**Danio rerio Ribosomal RNA-processing protein 7 homolog A (rrp7a)**

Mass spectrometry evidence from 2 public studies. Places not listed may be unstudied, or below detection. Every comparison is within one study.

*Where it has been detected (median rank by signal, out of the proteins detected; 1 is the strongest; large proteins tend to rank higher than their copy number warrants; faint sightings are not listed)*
* PAC2 cells — #3700 of 6400 (1 study)
* larval trunk — #4500 of 6800 (1 study)

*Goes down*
* zebrafish PAC2 embryonic cell line cultured cells; day 28 (late stationary phase) vs day 4 (early exponential phase): 2.3-fold (n=3)
* zebrafish PAC2 embryonic cell line cultured cells; day 18 (early stationary phase) vs day 7 (mid-exponential phase): 2.6-fold (n=3)